# Fission yeast (Schizosaccharomyces pombe) proteome after 12 h of phosphate starvation versus before starvation (rows 1–333 of 1999)

Fission yeast cells were shifted into medium without inorganic phosphate, and the whole-cell proteome at 12 h was compared with that of the same culture before the shift. Under phosphate starvation, growth slows, ribosome production is curtailed and cells begin to enter a quiescent state.

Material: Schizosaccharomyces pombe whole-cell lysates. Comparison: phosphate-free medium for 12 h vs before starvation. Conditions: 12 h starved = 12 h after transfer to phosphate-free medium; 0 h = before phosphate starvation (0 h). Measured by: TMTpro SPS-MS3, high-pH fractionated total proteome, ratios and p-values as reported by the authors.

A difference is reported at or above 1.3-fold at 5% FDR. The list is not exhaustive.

Of 3674 proteins compared, 1106 were higher and 893 lower in “12 h starved” than in “0 h”.

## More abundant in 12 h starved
Uncharacterized protein PB2B2.06c (SPBPB2B2.06c) [Q9HDU9]: 29-fold; UPF0654 protein C11D3.01c (SPAC11D3.01c) [Q10080]: 28-fold; Uncharacterized protein PB16A4.06c (SPCPB16A4.06c) [Q96WU9]: 19-fold; Uncharacterized protein PB21E7.10 (SPBPB21E7.10) [G2TRR8]: 18-fold; Meiotically up-regulated gene 108 protein (mug108) [O14015]: 18-fold; AB hydrolase superfamily protein B1A11.02 (SPAPB1A11.02) [Q9HDX3]: 16-fold; Alpha-ketoglutarate-dependent xanthine dioxygenase xan1 (xan1) [O74885]: 15-fold; Probable phosphoketolase (SPBC24C6.09c) [O74770]: 15-fold; Uncharacterized oxidoreductase C4H3.08 (SPAC4H3.08) [Q10216]: 15-fold; Uncharacterized oxidoreductase C1739.08c (SPCC1739.08c) [O74470]: 14-fold; Putative inorganic phosphate transporter C1683.01 (SPBC1683.01) [Q9P6J9]: 14-fold; Probable amino-acid permease PB1C11.02 (SPCPB1C11.02) [Q9C0V0]: 14-fold; Uncharacterized protein C4F10.17 (SPAC4F10.17) [O36029]: 14-fold; Protein yippee-like PJ691.02 (SPAPJ691.02) [Q9URW3]: 14-fold; Uncharacterized protein UNK4.17 (SPAC2E11.17) [O14082]: 13-fold; Metallothionein zym1 (zym1) [Q9UTC0]: 13-fold; Glutathione-independent glyoxalase hsp3101 (hsp3101) [O74914]: 13-fold; Protein lsd90 (lsd90) [A9ZLL8]: 12-fold; Uncharacterized protein C1F8.04c (SPAC1F8.04c) [Q92342]: 12-fold; Uncharacterized protein C23H3.15c (SPAC23H3.15c) [P78890]: 12-fold; Copper amine oxidase-like protein cao2 (cao2) [O42890]: 10-fold; Succinate-semialdehyde dehydrogenase [NADP(+)] 2 (ssd2) [Q9UTM8]: 10-fold; Uncharacterized protein C3G6.07 (SPAC3G6.07) [O14143]: 10-fold; Probable glucose-6-phosphate 1-dehydrogenase C7.13c (SPAC3C7.13c) [O14137]: 10-fold.
Probable 1-aminocyclopropane-1-carboxylate deaminase (SPAC922.03) [Q9URX3]: 10-fold; Glucose-6-phosphate 1-dehydrogenase gcd1 (gcd1) [O59812]: 9.8-fold; Putative primary metabolism protein prl65 (prl65) [G2TRL4]: 9.6-fold; Uracil-regulated protein 1 (urg1) [Q9US41]: 9.6-fold; Uncharacterized protein C1393.12 (SPCC1393.12) [O94724]: 9.4-fold; Sorbitol dehydrogenase (tms1) [P36624]: 9.3-fold; FMN-dependent alpha-hydroxy acid dehydrogenase PB1A11.03 (SPAPB1A11.03) [Q9HDX2]: 9.2-fold; Sorting nexin C1711.11 (SPBC1711.11) [Q9P779]: 8.8-fold; Uncharacterized protein C23C11.06c (SPAC23C11.06c) [O13912]: 8.8-fold; Probable phosphatase SPAC513.02 (SPAC513.02) [Q9UT63]: 8.6-fold; Adducin-related protein C1289.14 (SPBC1289.14) [Q7LKY2]: 8.6-fold; Probable metabolite transport protein C1271.09 (SPBC1271.09) [O94342]: 8.6-fold; Meiotically up-regulated gene 147 protein (mug147) [O60057]: 8.3-fold; Glyceraldehyde-3-phosphate dehydrogenase 2 (gpd3) [O43026]: 8.2-fold; Enolase 1-2 (eno102) [Q8NKC2]: 8.2-fold; Heat shock protein 16 (hsp16) [O14368]: 8.1-fold; Uncharacterized protein C569.09 (SPCC569.09) [C6Y4D4]: 8-fold; Uncharacterized protein C4H3.03c (SPAC4H3.03c) [Q10211]: 7.9-fold; UPF0654 protein C22G7.11c (SPAC22G7.11c) [Q09802]: 7.9-fold; Meiotically up-regulated gene 14 protein (mug14) [Q9P5M9]: 7.9-fold; Glycerophosphocholine phosphodiesterase gde1 (gde1) [Q9C104]: 7.9-fold; Apoptosis-inducing factor 1 (aif1) [Q10499]: 7.8-fold; Sexual differentiation process protein isp4 (isp4) [P40900]: 7.5-fold; Putative glutamine amidotransferase-like protein C13C5.04 (SPAC13C5.04) [Q09686]: 7.3-fold.
Putative cation exchanger C521.04c (SPAC521.04c) [Q9P7B3]: 7.3-fold; Translocator protein homolog (SPBC725.10) [O94327]: 7.2-fold; Putative pyruvate decarboxylase C3G9.11c (SPAC3G9.11c) [O42873]: 7.2-fold; Alpha-glucosidase (agl1) [Q9C0Y4]: 7.1-fold; Putative uncharacterized protein C30B4.09 (SPBC30B4.09) [G2TRP1]: 7-fold; Uncharacterized protein C1683.06c (SPBC1683.06c) [Q9P6J4]: 7-fold; Mitophagy receptor atg43 (atg43) [O13709]: 7-fold; Heat shock protein hsp9 (hsp9) [P50519]: 7-fold; Uncharacterized protein C637.03 (SPAC637.03) [O94440]: 6.9-fold; Uncharacterized protein tam13 (tam13) [G2TRQ0]: 6.8-fold; Uncharacterized protein C338.12 (SPCC338.12) [O74989]: 6.7-fold; Aldo-keto reductase yakc [NADP(+)] (yakc) [Q09923]: 6.7-fold; Uncharacterized protein C1039.02 (SPAC1039.02) [Q9US39]: 6.7-fold; Putative uracil phosphoribosyltransferase urg2 (urg2) [Q9US43]: 6.6-fold; Uricase (SPCC1223.09) [O74409]: 6.5-fold; Meiotically up-regulated gene 143 protein (mug143) [P87133]: 6.4-fold; UPF0654 protein C869.09 (SPAC869.09) [Q9URZ2]: 6.2-fold; PDZ domain-containing protein C1685.05 (SPBC1685.05) [O74325]: 6.1-fold; ATP-dependent (S)-NAD(P)H-hydrate dehydratase (SPCC61.03) [O94347]: 6.1-fold; Putative voltage-gated potassium channel subunit beta (SPCC965.06) [O59826]: 6.1-fold; Uncharacterized protein C191.01 (SPCC191.01) [O94733]: 6.1-fold; GTP-binding protein rho5 (rho5) [Q9HE04]: 5.9-fold; Glycerol dehydrogenase 1 (gld1) [O13702]: 5.8-fold; Sodium/potassium exporting P-type ATPase cta3 (cta3) [P22189]: 5.8-fold.
Putative redox protein fmp46, mitochondrial (fmp46) [Q9UTA2]: 5.7-fold; Uncharacterized protein C16A11.15c (SPCC16A11.15c) [Q9USM2]: 5.7-fold; Uncharacterized protein C11C11.06c (SPBC11C11.06c) [Q10195]: 5.7-fold; Sexual differentiation process putative subtilase-type proteinase isp6 (isp6) [P40903]: 5.7-fold; Probable allantoicase (SPAC1F7.09c) [Q09913]: 5.6-fold; Ureidoglycolate lyase (SPAC19G12.04) [O13843]: 5.6-fold; NAD(P)H-hydrate epimerase (mug182) [O13725]: 5.5-fold; NAD/NADP-dependent indole-3-acetaldehyde reductase (SPAC19G12.09) [O13848]: 5.5-fold; Protein ste7 (ste7) [Q10136]: 5.5-fold; Uncharacterized protein C725.03 (SPBC725.03) [O94322]: 5.5-fold; Uncharacterized oxidoreductase C2F3.05c (SPAC2F3.05c) [O14088]: 5.5-fold; Putative cell signaling protein (SPAC32A11.02c) [Q10327]: 5.5-fold; Fructose-1,6-bisphosphatase (fbp1) [P09202]: 5.5-fold; Zinc-type alcohol dehydrogenase-like protein C1773.06c (SPBC1773.06c) [O94564]: 5.5-fold; Uncharacterized aminotransferase C1771.03c (SPBC1773.03c) [O94562]: 5.4-fold; D-amino-acid oxidase (dao1) [Q9Y7N4]: 5.4-fold; Uncharacterized but2-like protein C27D7.11c (SPAC27D7.11c) [O42665]: 5.4-fold; Invertase (inv1) [O59852]: 5.3-fold; Putative inorganic phosphate transporter C8E4.01c (SPBC8E4.01c) [O42885]: 5.3-fold; Dihydroxyacetone kinase 2 (dak2) [O74215]: 5.2-fold; Alpha-glucosidase (mal1) [Q9P6J3]: 5.2-fold; Uncharacterized membrane protein C977.17 (SPAC977.17) [Q9P7T9]: 5.1-fold; Phosphatidylglycerol phospholipase C (SPAC4D7.02c) [O14169]: 5.1-fold; Putative alpha,alpha-trehalose-phosphate synthase [UDP-forming] 100 kDa subunit (SPAC22F8.05) [Q9UUI7]: 5.1-fold.
Uncharacterized transporter C794.04c (SPCC794.04c) [O59814]: 5-fold; Uncharacterized oxidoreductase C215.11c (SPBC215.11c) [O94315]: 5-fold; Catalase (cta1) [P55306]: 4.9-fold; Uncharacterized mitochondrial membrane protein C800.14c (SPBC800.14c) [Q9C0W5]: 4.8-fold; Protein mmf2, mitochondrial (mmf2) [Q9UR06]: 4.8-fold; Peroxiredoxin bcp1 (bcp1) [O94561]: 4.8-fold; Putative polysaccharide deacetylase (cda1) [O13842]: 4.7-fold; Autophagy protein 13 (atg13) [O36019]: 4.7-fold; RCC1 repeat-containing protein C10F6.04 (SPAC10F6.04) [O42645]: 4.7-fold; Uncharacterized pyrophosphatase/phosphodiesterase C725.05c (SPBC725.05c) [O94323]: 4.6-fold; Enoyl-[acyl-carrier-protein] reductase, mitochondrial (etr1) [Q10488]: 4.6-fold; Glycerol-3-phosphate dehydrogenase, mitochondrial (gut2) [O14400]: 4.5-fold; Probable D-xylose 1-dehydrogenase (NADP(+)) (dhd1) [Q9UT60]: 4.5-fold; Galactose-1-phosphate uridylyltransferase (gal7) [Q9HDU5]: 4.4-fold; Uncharacterized RNA-binding protein C23E6.01c (SPBC23E6.01c) [O60176]: 4.4-fold; Meiotically up-regulated gene 135 protein (mug135) [O74876]: 4.3-fold; Uncharacterized J domain-containing protein C4G9.19 (SPAC4G9.19) [Q10247]: 4.3-fold; Zinc-type alcohol dehydrogenase-like protein C2E1P3.01 (SPAC2E1P3.01) [Q9P7F4]: 4.3-fold; UPF0644 protein PB2B4.06 (SPAPB2B4.06) [Q9HDW5]: 4.3-fold; Probable catechol O-methyltransferase 1 (SPBC119.03) [O42898]: 4.3-fold; Uncharacterized oxidoreductase C736.13 (SPCC736.13) [O74959]: 4.3-fold; Putative uncharacterized oxidoreductase C513.07 (SPAC513.07) [Q9UT59]: 4.2-fold; Sulfiredoxin (srx1) [Q9URV9]: 4.1-fold; Copper amine oxidase 1 (cao1) [Q9P7F2]: 4.1-fold.
Acid phosphatase (pho1) [P08091]: 4.1-fold; Uncharacterized hemerythrin-like protein C869.06c (SPAC869.06c) [Q9URY9]: 4.1-fold; Meiotically up-regulated gene 191 protein (mug191) [O14131]: 4.1-fold; Alpha-mannosidase (ams1) [Q9UT61]: 4.1-fold; Glucan 1,3-beta-glucosidase 3 (exg3) [O74799]: 4.1-fold; Uncharacterized dipeptidase C3A11.10c (SPAC3A11.10c) [O14124]: 4.1-fold; Meiotically up-regulated gene 190 protein (mug190) [Q9USG8]: 4.1-fold; Uncharacterized protein C18G6.01c (SPAC18G6.01c) [Q10102]: 4.1-fold; Uracil phosphoribosyltransferase 2 (SPAC1399.04c) [Q9HE15]: 4-fold; Uncharacterized protein C9E9.15 (SPAC9E9.15) [O14297]: 4-fold; Uncharacterized AIM2 family protein C30D10.14 (SPBC30D10.14) [O14359]: 4-fold; Uncharacterized protein C24B11.05 (SPAC24B11.05) [Q09893]: 4-fold; Ubiquitin-like-conjugating enzyme ATG10 (ATG10) [Q9UTD5]: 4-fold; Glutathione peroxidase-like peroxiredoxin gpx1 (gpx1) [O59858]: 4-fold; Dihydroxyacetone kinase 1 (dak1) [O13902]: 4-fold; UPF0659 protein C216.03 (SPBC216.03) [Q9Y7K0]: 4-fold; Uncharacterized carboxypeptidase C24C9.08 (SPAC24C9.08) [O13968]: 4-fold; Putative aldehyde dehydrogenase-like protein C9E9.09c (SPAC9E9.09c) [O14293]: 3.9-fold; Uncharacterized protein C1F7.10 (SPAC1F7.10) [Q09921]: 3.9-fold; Putative cytidine deaminase (pcd1) [Q09190]: 3.9-fold; Uncharacterized protein C3H7.08c (SPBC3H7.08c) [O74383]: 3.9-fold; Putative NADPH dehydrogenase C23G7.10c (SPBC23G7.10c) [O94467]: 3.9-fold; Mitotic spindle checkpoint component mad2 (mad2) [O14417]: 3.9-fold; Uncharacterized aminotransferase C27F1.05c (SPAC27F1.05c) [Q10174]: 3.9-fold.
Probable heat shock protein ssa1 (ssa1) [Q10265]: 3.9-fold; Guanine nucleotide-binding protein alpha-1 subunit (gpa1) [P27584]: 3.9-fold; MEMO1 family protein C4H3.04c (SPAC4H3.04c) [Q10212]: 3.9-fold; Protein urg3 (urg3) [Q9US42]: 3.8-fold; Dipeptidyl-peptidase 5 (SPBC1711.12) [Q9P778]: 3.8-fold; Uncharacterized peptidase C18A7.01 (SPBC18A7.01) [Q9UUD8]: 3.8-fold; Zinc-type alcohol dehydrogenase-like protein C16A3.02c (SPBC16A3.02c) [O42909]: 3.7-fold; Mating factor M secretion protein mam1 (mam1) [P78966]: 3.7-fold; Uncharacterized protein C1420.01c (SPAC1420.01c) [Q9UTM5]: 3.7-fold; Putative ATPase inhibitor, mitochondrial (inh1) [O74523]: 3.7-fold; Stress response protein ish1 (ish1) [Q9Y7X6]: 3.7-fold; Protein STB3 homolog (stb3) [Q9P7B0]: 3.7-fold; Probable 5-hydroxyisourate hydrolase (SPCC285.04) [O74492]: 3.7-fold; Uncharacterized oxidoreductase P32A8.02 (SPAP32A8.02) [Q9C1X5]: 3.7-fold; Uncharacterized protein PB16A4.07 (SPCPB16A4.07) [G2TRU3]: 3.6-fold; Meiotically up-regulated gene 168 protein (mug168) [O94428]: 3.6-fold; Silencing boundary-establishment protein FUB1-like protein (SPAC15E1.10) [Q9UTI1]: 3.6-fold; Uncharacterized protein C3A12.08 (SPAC3A12.08) [P87124]: 3.6-fold; Probable 3-mercaptopyruvate sulfurtransferase (tum1) [Q9USJ1]: 3.6-fold; Putative purine permease C1399.01c (SPAC1399.01c) [Q9HE12]: 3.6-fold; Fumarate reductase (osm1) [O13755]: 3.6-fold; GTPase-activating protein gyp7 (gyp7) [Q9UUH7]: 3.5-fold; Cardiolipin synthase (CMP-forming) / mitochondrial hydrolase fusion protein (crd1) [O13899]: 3.5-fold.

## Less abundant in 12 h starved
Probable peptide transporter ptr2 (ptr2) [Q9P380]: 21-fold; Vitamin H transporter 1 (vht1) [O13880]: 19-fold; Probable metabolite transporter C2H8.02 (SPCC2H8.02) [Q9Y7Q9]: 13-fold; Amino-acid permease 1 (aap1) [Q92367]: 12-fold; Uncharacterized MFS-type transporter C330.07c (SPCC330.07c) [Q12519]: 12-fold; SERF-like protein C1705.02 (SPAC1705.02) [Q9UTF0]: 11-fold; S-adenosylmethionine decarboxylase proenzyme (spe2) [Q9P7E3]: 9.6-fold; Small ribosomal subunit protein uS19B (rps1502) [Q9UTQ6]: 8.3-fold; Arginase (aru1) [Q10066]: 7.8-fold; GTPase grn1 (grn1) [O74791]: 7.1-fold.
Small ribosomal subunit protein eS25A (rps2502) [P79009]: 6.9-fold; Uncharacterized protein CC613.01 (SPCC613.01) [O74901]: 6.9-fold; Amino acid transporter 1 (aat1) [Q9P5N2]: 6.7-fold; UPF0642 protein C32H8.05 (SPBC32H8.05) [Q96WW3]: 6.5-fold; Cationic amino acid transporter 1 (cat1) [Q9URZ4]: 6.5-fold; Porphobilinogen deaminase (hem3) [Q09899]: 6.3-fold; Large ribosomal subunit protein eL30B (rpl3002) [Q9UTP0]: 6-fold; UPF0390 protein C24B10.18 (SPCC24B10.18) [Q9P7I8]: 5.9-fold; Probable 2-dehydropantoate 2-reductase (SPBPB2B2.09c) [Q9HDU6]: 5.8-fold; Probable lysophospholipase 2 (plb2) [Q9UTH5]: 5.8-fold.
Serine/threonine-protein kinase haspin homolog hrk1 (hrk1) [O13924]: 5.8-fold; Large ribosomal subunit protein eL39 (rpl39) [P05767]: 5.7-fold; Small ribosomal subunit protein eS26A (rps2601) [Q9UT56]: 5.4-fold; Large ribosomal subunit protein uL13C (rpl1603) [O43004]: 5.3-fold; ATP-dependent RNA helicase dbp2 (dbp2) [P24782]: 5.2-fold; Uncharacterized RNA-binding protein C1827.05c (SPCC1827.05c) [O74978]: 5.1-fold; Large ribosomal subunit protein uL30B (rpl702) [P25457]: 5.1-fold; Large ribosomal subunit protein eL37B (rpl3702) [P05733]: 5.1-fold; Putative alanine racemase 2 (alr2) [Q9P5N3]: 5-fold; Ubiquitin-ribosomal protein eL40A fusion protein (ubi1) [P0CH06]: 5-fold.
Ornithine decarboxylase (spe1) [Q9UQW9]: 4.9-fold; Glutathione transporter 1 (pgt1) [O14031]: 4.9-fold; Small ribosomal subunit protein eS1A (rps101) [Q09781]: 4.9-fold; Large ribosomal subunit protein eL19B (rpl1902) [O42699]: 4.9-fold; Shuttling pre-60S factor C23B6.02c (SPCC23B6.02c) [Q9UUA0]: 4.8-fold; Pumilio domain-containing protein C56F2.08c (SPBC56F2.08c) [O60059]: 4.7-fold; 3-isopropylmalate dehydrogenase (leu1) [P18869]: 4.6-fold; Large ribosomal subunit protein uL16A (rpl1001) [Q09127]: 4.6-fold; Large ribosomal subunit protein uL6B (rpl902) [O74905]: 4.5-fold; Small ribosomal subunit protein eS26B (rps2602) [Q9UTG4]: 4.4-fold.
Large ribosomal subunit protein eL18B (rpl1802) [Q8TFH1]: 4.3-fold; Large ribosomal subunit protein eL36B (rpl3602) [O94658]: 4.2-fold; Small ribosomal subunit protein eS8B (rps802) [Q9P7B2]: 4.2-fold; Asparagine synthetase domain-containing protein C4F6.11c (SPBC4F6.11c) [O74397]: 4.2-fold; Uncharacterized RNA-binding protein C365.04c (SPBC365.04c) [Q9Y7Y3]: 4.1-fold; Large ribosomal subunit protein eL18A (rpl1801) [Q10192]: 4.1-fold; Probable nucleolar GTP-binding protein 1 (nog1) [O94659]: 4.1-fold; Probable low-specificity L-threonine aldolase (gly1) [O13940]: 4.1-fold; Small ribosomal subunit protein uS7A (rps5) [O14277]: 4.1-fold; Serine/threonine-protein kinase rio1 (rio1) [O42650]: 4-fold.
Small ribosomal subunit protein eS28A (rps2801) [P0CT79]: 4-fold; Small ribosomal subunit protein eS30B (rps3002) [P0CT63]: 4-fold; Large ribosomal subunit protein uL22A (rpl1701) [O14339]: 4-fold; Uncharacterized protein C3F10.08c (SPAC3F10.08c) [Q10183]: 4-fold; Large ribosomal subunit protein eL31 (rpl31) [Q9URX6]: 4-fold; Large ribosomal subunit protein eL32A (rpl3202) [P79015]: 3.9-fold; Small ribosomal subunit protein eS6A (rps601) [P05752]: 3.9-fold; Peroxisomal targeting signal receptor (pex5) [O94325]: 3.9-fold; Ribosome biogenesis protein nsa2 (nsa2) [Q9UU79]: 3.9-fold; Large ribosomal subunit protein eL34A (rpl3401) [O42846]: 3.9-fold.
Probable rRNA-processing protein ebp2 (ebp2) [O13802]: 3.8-fold; Large ribosomal subunit protein eL27B (rpl2702) [O74538]: 3.8-fold; Large ribosomal subunit protein uL1B (rpl101) [O74836]: 3.8-fold; Large ribosomal subunit protein uL24 (rpl26) [P78946]: 3.8-fold; Large ribosomal subunit protein uL15A (rpl2802) [P36585]: 3.8-fold; Small ribosomal subunit protein eS24B (rps2402) [O59865]: 3.8-fold; Large ribosomal subunit protein uL3B (rpl302) [P36584]: 3.8-fold; Protein sda1 (sda1) [Q10342]: 3.8-fold; Phospho-2-dehydro-3-deoxyheptonate aldolase, tyrosine-inhibited (aro4) [Q9UT09]: 3.8-fold; Small ribosomal subunit protein uS4B (rps902) [O59675]: 3.8-fold.
Uncharacterized protein C683.02c (SPAC683.02c) [Q9HFF2]: 3.8-fold; Large ribosomal subunit protein eL29 (rpl29) [Q92366]: 3.8-fold; Large ribosomal subunit protein eL21B (rpl2102) [O42706]: 3.7-fold; ATP-dependent DNA helicase pfh1 (pfh1) [Q9UUA2]: 3.7-fold; Large ribosomal subunit protein uL4A (rpl402) [P35679]: 3.7-fold; rRNA-processing protein efg1 (efg1) [Q09867]: 3.7-fold; Putative ribosomal RNA-processing protein 12 (rrp12) [Q9C0X8]: 3.7-fold; Large ribosomal subunit protein uL11A (rpl1201) [P0CT83]: 3.6-fold; Small ribosomal subunit protein uS9B (rps1602) [P0CT65]: 3.6-fold; Large ribosomal subunit protein eL30A (rpl3001) [P52808]: 3.6-fold.
Small ribosomal subunit protein eS10B (rps1002) [O13614]: 3.6-fold; Large ribosomal subunit protein eL32B (rpl3201) [O42935]: 3.6-fold; Large ribosomal subunit protein eL14 (rpl14) [O94238]: 3.6-fold; Large ribosomal subunit protein eL8 (rpl8) [O13672]: 3.6-fold; DNA-directed RNA polymerase I subunit rpa14 (ker1) [Q9P7P1]: 3.6-fold; Small ribosomal subunit protein eS19B (rps1902) [P79016]: 3.5-fold; Zinc finger protein bud20 (bud20) [Q9P370]: 3.5-fold; Small ribosomal subunit protein uS19A (rps1501) [O94715]: 3.5-fold; Probable nicotinate phosphoribosyltransferase (SPAC1486.06) [Q9UTK3]: 3.5-fold; Large ribosomal subunit protein eL43A (rpl4301) [Q9HGL8]: 3.4-fold.
Large ribosomal subunit protein eL38A (rpl3801) [Q9USR7]: 3.4-fold; Large ribosomal subunit protein uL4B (rpl401) [Q9P784]: 3.4-fold; rRNA biogenesis protein rrp36 (rrp36) [Q9P6P2]: 3.4-fold; Large ribosomal subunit protein eL38B (rpl3802) [Q09900]: 3.4-fold; Sorbose reductase sou1 (sou1) [Q9Y6Z9]: 3.4-fold; Large ribosomal subunit protein eL13 (rpl13) [O74175]: 3.4-fold; Large ribosomal subunit protein uL13B (rpl1601) [O42991]: 3.4-fold; Large ribosomal subunit protein eL22 (rpl22) [Q09668]: 3.4-fold; Small ribosomal subunit protein uS2A (rps001) [Q9Y7L8]: 3.3-fold; Stress response protein nst1 (nst1) [Q09863]: 3.3-fold.
Large ribosomal subunit protein eL6 (rpl6) [P79071]: 3.3-fold; MBF complex negative regulatory component yox1 (yox1) [P40923]: 3.3-fold; Large ribosomal subunit protein uL14B (rpl2302) [P0CT61]: 3.3-fold; Large ribosomal subunit protein eL21A (rpl2101) [Q9UUC1]: 3.3-fold; Large ribosomal subunit protein eL27A (rpl2701) [O14388]: 3.3-fold; Ribosome biogenesis protein tsr1 (tsr1) [O13956]: 3.3-fold; Nucleolar protein 16 (nop16) [Q9Y7Z1]: 3.3-fold; Small ribosomal subunit protein uS15 (rps13) [P28189]: 3.3-fold; Large ribosomal subunit protein eL15A (rpl15) [O74895]: 3.3-fold; Small ribosomal subunit protein eS4C (rps403) [Q9P4W9]: 3.3-fold.
Lanosterol 14-alpha demethylase erg11 (erg11) [Q09736]: 3.3-fold; Metal-binding regulatory protein cuf1 (cuf1) [Q09728]: 3.3-fold; Small ribosomal subunit protein eS17A (rps1701) [O42984]: 3.2-fold; Large ribosomal subunit protein eL20A (rpl2001) [P0CT68]: 3.2-fold; Large ribosomal subunit protein eL24B (rpl2402) [O74884]: 3.2-fold; Ceramide very long chain fatty acid hydroxylase scs7 (scs7) [O13846]: 3.2-fold; Large ribosomal subunit protein uL15B (rpl2801) [P57728]: 3.2-fold; Small ribosomal subunit protein eS1B (rps102) [O94438]: 3.2-fold; Large ribosomal subunit protein uL3A (rpl301) [P40372]: 3.2-fold; Small ribosomal subunit protein uS7B (rps502) [Q9P3T6]: 3.2-fold.
Small ribosomal subunit protein eS6B (rps602) [Q9C0Z7]: 3.2-fold; Large ribosomal subunit protein uL2C (rpl803) [P0CT72]: 3.2-fold; Nucleolar GTP-binding protein 2 (nog2) [O14236]: 3.2-fold; Small ribosomal subunit protein uS14 (rps29) [O74329]: 3.2-fold; Small ribosomal subunit protein eS4B (rps402) [Q9USW5]: 3.2-fold; Large subunit GTPase 1 (lsg1) [Q10190]: 3.2-fold; Small ribosomal subunit protein uS13B (rps1802) [P0CT67]: 3.2-fold; Pre-rRNA-processing protein pno1 (rbp28) [O14044]: 3.1-fold; Small ribosomal subunit protein uS12A (rps23) [P0CT75]: 3.1-fold; Small ribosomal subunit protein uS11B (rps1402) [P0CT57]: 3.1-fold.
Small ribosomal subunit protein uS8A (rps2201) [P0CT58]: 3.1-fold; Large ribosomal subunit protein uL30C (rpl701) [O60143]: 3.1-fold; Ribosomal RNA-processing protein 14-C (rrp14c) [O43082]: 3.1-fold; Uncharacterized amino-acid permease C15C4.04c (SPBC15C4.04c) [O60113]: 3.1-fold; Small ribosomal subunit protein eS21 (rps21) [P05764]: 3.1-fold; Large ribosomal subunit protein uL22B (rpl1702) [O59794]: 3.1-fold; Small ribosomal subunit protein uS3 (rps3) [O60128]: 3.1-fold; Large ribosomal subunit protein uL30A (rlp7) [P17937]: 3.1-fold; Small ribosomal subunit protein eS17B (rps1702) [Q9P7J6]: 3.1-fold; Large ribosomal subunit protein eL33B (rpl35a) [Q9USG6]: 3.1-fold.
Large ribosomal subunit protein uL13A (rpl1602) [O42848]: 3.1-fold; ATP-dependent RNA helicase dbp3 (dbp3) [Q10202]: 3.1-fold; Small ribosomal subunit protein uS5 (rps2) [O74892]: 3.1-fold; Serine/threonine-protein kinase rio2 (rio2) [Q9P7W5]: 3.1-fold; Large ribosomal subunit protein uL6A (rpl901) [Q10232]: 3.1-fold; Small ribosomal subunit protein eS8A (rps801) [O14049]: 3.1-fold; mRNA export protein 33 (mep33) [Q9USV4]: 3-fold; Ribosome biogenesis regulatory protein homolog (SPBC29A3.16) [O59678]: 3-fold; Large ribosomal subunit protein uL18A (rpl501) [P52822]: 3-fold; AdoMet-dependent rRNA methyltransferase spb1 (spb1) [O42832]: 3-fold.
Small ribosomal subunit protein eS19A (rps1901) [P58234]: 3-fold; Nucleolar protein 12 (nop12) [O13741]: 3-fold; ATP-dependent RNA helicase dbp9 (dbp9) [O60080]: 3-fold; Putative ribosome biogenesis protein C8F11.04 (SPAC8F11.04) [Q9UT32]: 3-fold; Small ribosomal subunit protein eS10A (rps1001) [O14112]: 3-fold; Large ribosomal subunit protein uL23B (rpl2502) [O74391]: 3-fold; Ribosome-associated protein oga1 (oga1) [O42914]: 3-fold; Uncharacterized transporter C460.03 (SPBC460.03) [B5BP47]: 3-fold; Uncharacterized protein C1071.03c (SPAC1071.03c) [Q9UTR0]: 2.9-fold; Small ribosomal subunit protein uS17B (rps1102) [P0CT74]: 2.9-fold.
Large ribosomal subunit protein P1B (rpp102) [P17477]: 2.9-fold; Small ribosomal subunit protein eS12A (rps1201) [O14062]: 2.9-fold; RNA-binding protein involved in heterochromatin assembly dri1 (dri1) [O13801]: 2.9-fold; Large ribosomal subunit protein uL1A (rpl102) [O14363]: 2.9-fold; Ankyrin repeat-containing protein P1E11.10 (SPCP1E11.10) [Q9UU77]: 2.8-fold; RecQ-mediated genome instability protein 1 (rmi1) [Q10160]: 2.8-fold.

Individual ribosomal protein paralogues such as rps1502, rps2502, rpl1603 and rpl702 decreased five- to eightfold. Uptake systems for peptides, biotin and amino acids remained strongly reduced. The metallothionein zym1, a copper amine oxidase-like protein (cao2) and the putative phosphate transporter SPBC1683.01 were among the larger increases.